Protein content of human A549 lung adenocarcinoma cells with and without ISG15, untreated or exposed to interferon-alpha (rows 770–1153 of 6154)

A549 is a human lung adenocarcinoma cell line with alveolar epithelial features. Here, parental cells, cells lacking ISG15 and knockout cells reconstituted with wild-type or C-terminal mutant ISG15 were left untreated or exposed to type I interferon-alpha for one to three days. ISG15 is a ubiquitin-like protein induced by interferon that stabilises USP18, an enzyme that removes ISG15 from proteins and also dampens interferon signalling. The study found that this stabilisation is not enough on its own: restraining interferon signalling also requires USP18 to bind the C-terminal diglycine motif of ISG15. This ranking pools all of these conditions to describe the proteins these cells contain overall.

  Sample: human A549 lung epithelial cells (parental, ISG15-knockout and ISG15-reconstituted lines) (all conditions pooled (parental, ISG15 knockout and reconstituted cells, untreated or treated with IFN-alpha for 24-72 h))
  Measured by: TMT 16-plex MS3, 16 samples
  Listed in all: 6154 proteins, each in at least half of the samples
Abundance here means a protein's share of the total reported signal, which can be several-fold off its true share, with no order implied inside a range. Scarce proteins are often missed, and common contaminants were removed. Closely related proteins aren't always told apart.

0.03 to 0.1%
  ABCE1, ATP-binding cassette sub-family E member 1
  ACOT9, Acyl-coenzyme A thioesterase 9, mitochondrial
  ACTR2, Actin-related protein 2
  ADNP, Activity-dependent neuroprotector homeobox protein
  AHCTF1, Protein ELYS
  AK3, GTP:AMP phosphotransferase AK3, mitochondrial
  ALYREF, THO complex subunit 4
  ANXA11, Annexin A11
  AP2A2, AP-2 complex subunit alpha-2
  AP3D1, AP-3 complex subunit delta-1
  ARHGEF1, Rho guanine nucleotide exchange factor 1
  BAIAP2L1, BAR/IMD domain-containing adapter protein 2-like 1
  CARS1, Cysteine--tRNA ligase, cytoplasmic
  CHORDC1, Cysteine and histidine-rich domain-containing protein 1
  COX4I1, Cytochrome c oxidase subunit 4 isoform 1, mitochondrial
  CPSF6, Cleavage and polyadenylation specificity factor subunit 6
  CRYZ, Quinone oxidoreductase
  CTPS1, CTP synthase 1
  CTR9, RNA polymerase-associated protein CTR9 homolog
  CTSB, Cathepsin B
  CYCS, Cytochrome c
  DDX60, Probable ATP-dependent RNA helicase DDX60
  DIDO1, Death-inducer obliterator 1
  DLAT, Dihydrolipoyllysine-residue acetyltransferase component of pyruvate dehydrogenase complex, mitochondrial
  DNAJA2, DnaJ homolog subfamily A member 2
  DYNC1LI1, Cytoplasmic dynein 1 light intermediate chain 1
  EIF2A, Eukaryotic translation initiation factor 2A
  ERBIN, Erbin
  ERP44, Endoplasmic reticulum resident protein 44
  FAM136A, Protein FAM136A
  FUS, RNA-binding protein FUS
  GLOD4, Glyoxalase domain-containing protein 4
  GRPEL1, GrpE protein homolog 1, mitochondrial
  H1-0, Histone H1.0
  H1-10, Histone H1.10
  HLA-A, HLA class I histocompatibility antigen, A alpha chain
  HMGA1, High mobility group protein HMG-I/HMG-Y
  HNRNPF, Heterogeneous nuclear ribonucleoprotein F
  HSD17B10, 3-hydroxyacyl-CoA dehydrogenase type-2
  IDH2, Isocitrate dehydrogenase [NADP], mitochondrial
  IDH3A, Isocitrate dehydrogenase [NAD] subunit alpha, mitochondrial
  IMPDH2, Inosine-5'-monophosphate dehydrogenase 2
  ITGB5, Integrin beta-5
  MARCKS, Myristoylated alanine-rich C-kinase substrate
  MIA2, Melanoma inhibitory activity protein 2
  MRTO4, mRNA turnover protein 4 homolog
  NARS1, Asparagine--tRNA ligase, cytoplasmic
  NOP14, Nucleolar protein 14
  NUP205, Nuclear pore complex protein Nup205
  PCM1, Pericentriolar material 1 protein
  PCYOX1, Prenylcysteine oxidase 1
  PDIA6, Protein disulfide-isomerase A6
  PGK2, Phosphoglycerate kinase 2
  PHF3, PHD finger protein 3
  PLA2G4A, Cytosolic phospholipase A2
  PPM1G, Protein phosphatase 1G
  PRKCA, Protein kinase C alpha type
  PRPF4, U4/U6 small nuclear ribonucleoprotein Prp4
  PSMB7, Proteasome subunit beta type-7
  PSMD4, 26S proteasome non-ATPase regulatory subunit 4
  PTBP3, Polypyrimidine tract-binding protein 3
  RAB1A, Ras-related protein Rab-1A
  RAD23B, UV excision repair protein RAD23 homolog B
  RALY, RNA-binding protein Raly
  RPL10, Large ribosomal subunit protein uL16
  RPL30, Large ribosomal subunit protein eL30
  RPS8, Small ribosomal subunit protein eS8
  RTRAF, RNA transcription, translation and transport factor protein
  SARNP, SAP domain-containing ribonucleoprotein
  SEC23IP, SEC23-interacting protein
  SF1, Splicing factor 1
  SFXN1, Sideroflexin-1
  SGPL1, Sphingosine-1-phosphate lyase 1
  SH3KBP1, SH3 domain-containing kinase-binding protein 1
  SMS, Spermine synthase
  SNX6, Sorting nexin-6
  STAU1, Double-stranded RNA-binding protein Staufen homolog 1
  TMED10, Transmembrane emp24 domain-containing protein 10
  TMED2, Transmembrane emp24 domain-containing protein 2
  TNS3, Tensin-3
  TRIM25, E3 ubiquitin/ISG15 ligase TRIM25
  TXNL1, Thioredoxin-like protein 1
  UBE2O, (E3-independent) E2 ubiquitin-conjugating enzyme
  UFL1, E3 UFM1-protein ligase 1
  UPF1, Regulator of nonsense transcripts 1
  USP14, Ubiquitin carboxyl-terminal hydrolase 14
  UTP14A, U3 small nucleolar RNA-associated protein 14 homolog A

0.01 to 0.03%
  ABCC2, ATP-binding cassette sub-family C member 2
  ABCC3, ATP-binding cassette sub-family C member 3
  ABCF1, ATP-binding cassette sub-family F member 1
  ABCF2, ATP-binding cassette sub-family F member 2
  ACAD9, Complex I assembly factor ACAD9, mitochondrial
  ACADM, Medium-chain specific acyl-CoA dehydrogenase, mitochondrial
  ACBD5, Acyl-CoA-binding domain-containing protein 5
  ACOT2, Acyl-coenzyme A thioesterase 2, mitochondrial
  ACOT7, Cytosolic acyl coenzyme A thioester hydrolase
  ACSL1, Long-chain-fatty-acid--CoA ligase 1
  ACTR1B, Beta-centractin
  ACTR3, Actin-related protein 3
  ALDH3A2, Aldehyde dehydrogenase family 3 member A2
  ANKFY1, Rabankyrin-5
  ANKHD1, Ankyrin repeat and KH domain-containing protein 1
  ANP32A, Acidic leucine-rich nuclear phosphoprotein 32 family member A
  ANP32B, Acidic leucine-rich nuclear phosphoprotein 32 family member B
  ANXA7, Annexin A7
  AP1B1, AP-1 complex subunit beta-1
  AP1G1, AP-1 complex subunit gamma-1
  AP2M1, AP-2 complex subunit mu
  APEX1, DNA repair nuclease/redox regulator APEX1
  APMAP, Adipocyte plasma membrane-associated protein
  APP, Amyloid-beta precursor protein
  ARF3, ADP-ribosylation factor 3
  ARID1A, AT-rich interactive domain-containing protein 1A
  ATP6V1C1, V-type proton ATPase subunit C 1
  ATRX, Transcriptional regulator ATRX
  BAZ1A, Bromodomain adjacent to zinc finger domain protein 1A
  BMS1, Ribosome biogenesis protein BMS1 homolog
  BOP1, Ribosome biogenesis protein BOP1
  BPTF, Nucleosome-remodeling factor subunit BPTF
  BRD4, Bromodomain-containing protein 4
  BRIX1, Ribosome biogenesis protein BRX1 homolog
  BUB3, Mitotic checkpoint protein BUB3
  CAPN1, Calpain-1 catalytic subunit
  CAV1, Caveolin-1
  CBX5, Chromobox protein homolog 5
  CDC37, Hsp90 co-chaperone Cdc37
  CDK12, Cyclin-dependent kinase 12
  CHD3, Chromodomain-helicase-DNA-binding protein 3
  CHMP2A, Charged multivesicular body protein 2a
  CIT, Citron Rho-interacting kinase
  CLIC1, Chloride intracellular channel protein 1
  CLPX, ATP-dependent clpX-like chaperone, mitochondrial
  CNN3, Calponin-3
  COLGALT1, Procollagen galactosyltransferase 1
  COPS3, COP9 signalosome complex subunit 3
  COX6C, Cytochrome c oxidase subunit 6C
  CRAT, Carnitine O-acetyltransferase
  CSNK2A1, Casein kinase II subunit alpha
  CSTB, Cystatin-B
  CSTF2T, Cleavage stimulation factor subunit 2 tau variant
  CSTF3, Cleavage stimulation factor subunit 3
  DARS2, Aspartate--tRNA ligase, mitochondrial
  DDX42, ATP-dependent RNA helicase DDX42
  DDX54, ATP-dependent RNA helicase DDX54
  DDX6, Probable ATP-dependent RNA helicase DDX6
  DDX60L, Probable ATP-dependent RNA helicase DDX60-like
  DHX29, ATP-dependent RNA helicase DHX29
  DHX30, ATP-dependent RNA helicase DHX30
  DNAJA1, DnaJ homolog subfamily A member 1
  DNAJB1, DnaJ homolog subfamily B member 1
  DNAJC8, DnaJ homolog subfamily C member 8
  DNM1, Dynamin-1
  DNM1L, Dynamin-1-like protein
  DNMT1, DNA (cytosine-5)-methyltransferase 1
  DOCK5, Dedicator of cytokinesis protein 5
  DPP3, Dipeptidyl peptidase 3
  DYNC1LI2, Cytoplasmic dynein 1 light intermediate chain 2
  EFL1, Elongation factor-like GTPase 1
  EHD1, EH domain-containing protein 1
  EHD2, EH domain-containing protein 2
  EIF3G, Eukaryotic translation initiation factor 3 subunit G
  EIF3I, Eukaryotic translation initiation factor 3 subunit I
  EIF4A2, Eukaryotic initiation factor 4A-II
  EMC1, ER membrane protein complex subunit 1
  EML4, Echinoderm microtubule-associated protein-like 4
  ENAH, Protein enabled homolog
  ENO3, Beta-enolase
  EPHA2, Ephrin type-A receptor 2
  ERC1, ELKS/Rab6-interacting/CAST family member 1
  ERH, Enhancer of rudimentary homolog
  ERLIN2, Erlin-2
  ERO1A, ERO1-like protein alpha
  ESF1, ESF1 homolog
  EXOC4, Exocyst complex component 4
  EXOC7, Exocyst complex component 7
  EXOSC7, Exosome complex component RRP42
  FAM50A, Protein FAM50A
  FBL, rRNA 2'-O-methyltransferase fibrillarin
  FECH, Ferrochelatase, mitochondrial
  FKBP5, Peptidyl-prolyl cis-trans isomerase FKBP5
  FSCN1, Fascin
  GBF1, Golgi-specific brefeldin A-resistance guanine nucleotide exchange factor 1
  GCC2, GRIP and coiled-coil domain-containing protein 2
  GCLC, Glutamate--cysteine ligase catalytic subunit
  GEMIN5, Gem-associated protein 5
  GLO1, Lactoylglutathione lyase
  GNAS, Guanine nucleotide-binding protein G(s) subunit alpha isoforms XLas
  GOLGA3, Golgin subfamily A member 3
  GOLGA5, Golgin subfamily A member 5
  GSS, Glutathione synthetase
  GSTK1, Glutathione S-transferase kappa 1
  HARS1, Histidine--tRNA ligase, cytoplasmic
  HDAC2, Histone deacetylase 2
  HMGB2, High mobility group protein B2
  HMOX1, Heme oxygenase 1
  HPCAL1, Hippocalcin-like protein 1
  HSD17B11, Estradiol 17-beta-dehydrogenase 11
  HSD17B12, Very-long-chain 3-oxoacyl-CoA reductase
  HSPA4L, Heat shock 70 kDa protein 4L
  HSPB1, Heat shock protein beta-1
  IFIH1, Interferon-induced helicase C domain-containing protein 1
  ILF2, Interleukin enhancer-binding factor 2
  ILK, Scaffold protein ILK
  INA, Alpha-internexin
  INF2, Inverted formin-2
  IPO5, Importin-5
  KIF4A, Chromosome-associated kinesin KIF4A
  LACTB, Serine beta-lactamase-like protein LACTB, mitochondrial
  LGALS3BP, Galectin-3-binding protein
  LIG1, DNA ligase 1
  LIMA1, LIM domain and actin-binding protein 1
  LIMCH1, LIM and calponin homology domains-containing protein 1
  LNPEP, Leucyl-cystinyl aminopeptidase
  LRPAP1, Alpha-2-macroglobulin receptor-associated protein
  LRRC47, Leucine-rich repeat-containing protein 47
  LUC7L3, Luc7-like protein 3
  LUZP1, Leucine zipper protein 1
  MANF, Mesencephalic astrocyte-derived neurotrophic factor
  MAP7, Ensconsin
  MAPRE1, Microtubule-associated protein RP/EB family member 1
  MARS1, Methionine--tRNA ligase, cytoplasmic
  METAP2, Methionine aminopeptidase 2
  MRPL11, Large ribosomal subunit protein uL11m
  MRPL12, Large ribosomal subunit protein bL12m
  MTA2, Metastasis-associated protein MTA2
  MTHFD1L, Monofunctional C1-tetrahydrofolate synthase, mitochondrial
  MYDGF, Myeloid-derived growth factor
  MYEF2, Myelin expression factor 2
  NBAS, NBAS subunit of NRZ tethering complex
  NBN, Nibrin
  NCKAP1, Nck-associated protein 1
  NDUFA10, NADH dehydrogenase [ubiquinone] 1 alpha subcomplex subunit 10, mitochondrial
  NDUFA9, NADH dehydrogenase [ubiquinone] 1 alpha subcomplex subunit 9, mitochondrial
  NIFK, MKI67 FHA domain-interacting nucleolar phosphoprotein
  NIT2, Omega-amidase NIT2
  NMI, N-myc-interactor
  NOC3L, Nucleolar complex protein 3 homolog
  NPC1, NPC intracellular cholesterol transporter 1
  NPLOC4, Nuclear protein localization protein 4 homolog
  NRCAM, Neuronal cell adhesion molecule
  NRP1, Neuropilin-1
  NSFL1C, NSFL1 cofactor p47
  NUCB1, Nucleobindin-1
  NUCB2, Nucleobindin-2
  NUFIP2, FMR1-interacting protein NUFIP2
  OPA1, Dynamin-like GTPase OPA1, mitochondrial
  OPTN, Optineurin
  P4HA1, Prolyl 4-hydroxylase subunit alpha-1
  PACSIN2, Protein kinase C and casein kinase substrate in neurons protein 2
  PAFAH1B1, Platelet-activating factor acetylhydrolase IB subunit beta
  PAK2, Serine/threonine-protein kinase PAK 2
  PAPSS2, Bifunctional 3'-phosphoadenosine 5'-phosphosulfate synthase 2
  PDHA1, Pyruvate dehydrogenase E1 component subunit alpha, somatic form, mitochondrial
  PDHX, Pyruvate dehydrogenase protein X component, mitochondrial
  PDLIM5, PDZ and LIM domain protein 5
  PEBP1, Phosphatidylethanolamine-binding protein 1
  PEPD, Xaa-Pro dipeptidase
  PFAS, Phosphoribosylformylglycinamidine synthase
  PHGDH, D-3-phosphoglycerate dehydrogenase
  PICALM, Phosphatidylinositol-binding clathrin assembly protein
  PLIN3, Perilipin-3
  PLXNB2, Plexin-B2
  PML, Protein PML
  PODXL, Podocalyxin
  POLDIP3, Polymerase delta-interacting protein 3
  POLR1A, DNA-directed RNA polymerase I subunit RPA1
  PPIF, Peptidyl-prolyl cis-trans isomerase F, mitochondrial
  PPP5C, Serine/threonine-protein phosphatase 5
  PRDX6, Peroxiredoxin-6
  PRP4K, Serine/threonine-protein kinase PRP4 homolog
  PSMA2, Proteasome subunit alpha type-2
  PSMA5, Proteasome subunit alpha type-5
  PSMA7, Proteasome subunit alpha type-7
  PSMB5, Proteasome subunit beta type-5
  PSMB6, Proteasome subunit beta type-6
  PSMC4, 26S proteasome regulatory subunit 6B
  PSMD14, 26S proteasome non-ATPase regulatory subunit 14
  PSPC1, Paraspeckle component 1
  PTBP1, Polypyrimidine tract-binding protein 1
  PTCD3, Small ribosomal subunit protein mS39
  PTGES2, Prostaglandin E synthase 2
  PTK2, Focal adhesion kinase 1
  PUM3, Pumilio homolog 3
  PYCR1, Pyrroline-5-carboxylate reductase 1, mitochondrial
  RAB11B, Ras-related protein Rab-11B
  RAB14, Ras-related protein Rab-14
  RAB5C, Ras-related protein Rab-5C
  RAB8A, Ras-related protein Rab-8A
  RACGAP1, Rac GTPase-activating protein 1
  RAN, GTP-binding nuclear protein Ran
  RAP1B, Ras-related protein Rap-1b
  RBM17, Splicing factor 45
  RBM27, RNA-binding protein 27
  RBM4, RNA-binding protein 4
  RCC2, Protein RCC2
  RCN1, Reticulocalbin-1
  REEP5, Receptor expression-enhancing protein 5
  RNF40, E3 ubiquitin-protein ligase BRE1B
  RNPEP, Aminopeptidase B
  RPAP3, RNA polymerase II-associated protein 3
  RPL15, Large ribosomal subunit protein eL15
  RPL26, Large ribosomal subunit protein uL24
  RPL27A, Large ribosomal subunit protein uL15
  RPS12, Small ribosomal subunit protein eS12
  RPS13, Small ribosomal subunit protein uS15
  RPS15A, Small ribosomal subunit protein uS8
  RPS20, Small ribosomal subunit protein uS10
  RPS28, Small ribosomal subunit protein eS28
  RPS5, Small ribosomal subunit protein uS7
  RPSA, Small ribosomal subunit protein uS2
  RRP1B, Ribosomal RNA processing protein 1 homolog B
  RRS1, Ribosome biogenesis regulatory protein homolog
  RSF1, Remodeling and spacing factor 1
  S100A11, Protein S100-A11
  SCFD1, Sec1 family domain-containing protein 1
  SCRIB, Protein scribble homolog
  SEC23A, Protein transport protein Sec23A
  SEC24C, Protein transport protein Sec24C
  SEC63, Translocation protein SEC63 homolog
  SERPINB6, Serpin B6
  SET, Protein SET
  SF3A3, Splicing factor 3A subunit 3
  SIN3A, Paired amphipathic helix protein Sin3a
  SKP1, S-phase kinase-associated protein 1
  SLC25A1, Tricarboxylate transport protein, mitochondrial
  SLIRP, SRA stem-loop-interacting RNA-binding protein, mitochondrial
  SMC6, Structural maintenance of chromosomes protein 6
  SMU1, WD40 repeat-containing protein SMU1
  SNRPB, Small nuclear ribonucleoprotein-associated proteins B and B'
  SNW1, SNW domain-containing protein 1
  SNX1, Sorting nexin-1
  SOD1, Superoxide dismutase [Cu-Zn]
  SPATS2L, SPATS2-like protein
  SPECC1, Cytospin-B
  SRP9, Signal recognition particle 9 kDa protein
  SRPRA, Signal recognition particle receptor subunit alpha
  SRRM1, Serine/arginine repetitive matrix protein 1
  SSBP1, Single-stranded DNA-binding protein, mitochondrial
  STAG2, Cohesin subunit SA-2
  STMN1, Stathmin
  STOML2, Stomatin-like protein 2, mitochondrial
  STRAP, Serine-threonine kinase receptor-associated protein
  STRBP, Spermatid perinuclear RNA-binding protein
  STT3B, Dolichyl-diphosphooligosaccharide--protein glycosyltransferase subunit STT3B
  SVIL, Supervillin
  SWAP70, Switch-associated protein 70
  SYNE1, Nesprin-1
  TACC1, Transforming acidic coiled-coil-containing protein 1
  TARDBP, TAR DNA-binding protein 43
  TAX1BP1, Tax1-binding protein 1
  TBCB, Tubulin-folding cofactor B
  TCEA1, Transcription elongation factor A protein 1
  TES, Testin
  TFAM, Transcription factor A, mitochondrial
  TGOLN2, Trans-Golgi network integral membrane protein 2
  THOC1, THO complex subunit 1
  THUMPD1, THUMP domain-containing protein 1
  TIAL1, Nucleolysin TIAR
  TIMM50, Mitochondrial import inner membrane translocase subunit TIM50
  TM9SF3, Transmembrane 9 superfamily member 3
  TMOD3, Tropomodulin-3
  TPT1, Translationally-controlled tumor protein
  TRIP12, E3 ubiquitin-protein ligase TRIP12
  TRMT10C, tRNA methyltransferase 10 homolog C
  TSFM, Elongation factor Ts, mitochondrial
  TXLNA, Alpha-taxilin
  U2AF1L5, Splicing factor U2AF 35 kDa subunit-like protein
  UBE2I, SUMO-conjugating enzyme UBC9
  UBR5, E3 ubiquitin-protein ligase UBR5
  UFD1, Ubiquitin recognition factor in ER-associated degradation protein 1
  UGP2, UTP--glucose-1-phosphate uridylyltransferase
  UNC45A, Protein unc-45 homolog A
  UQCRB, Cytochrome b-c1 complex subunit 7
  UQCRC1, Cytochrome b-c1 complex subunit 1, mitochondrial
  USP10, Ubiquitin carboxyl-terminal hydrolase 10
  VAT1, Synaptic vesicle membrane protein VAT-1 homolog
  VPS26A, Vacuolar protein sorting-associated protein 26A
  VPS35, Vacuolar protein sorting-associated protein 35
  WASHC2A, WASH complex subunit 2A
  WBP11, WW domain-binding protein 11
  WDR3, WD repeat-containing protein 3
  WDR43, WD repeat-containing protein 43
  WNK1, Serine/threonine-protein kinase WNK1
  ZC3H18, Zinc finger CCCH domain-containing protein 18